# SEC63 (SEC63 homolog, protein translocation regulator) in Cavia porcellus [H0UYP4]

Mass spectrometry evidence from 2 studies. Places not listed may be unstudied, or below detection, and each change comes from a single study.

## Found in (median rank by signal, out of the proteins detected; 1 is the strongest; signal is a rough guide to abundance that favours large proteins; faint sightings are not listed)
  sclera — no. 1100 of 6100 (1 study)
  choroid — no. 1500 of 6700 (1 study)
  retina — no. 3500 of 6600 (1 study)

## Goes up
  left ventricle free wall of guinea pig hearts; aortic constriction plus isoproterenol heart failure vs sham control: 1.4× (n=4)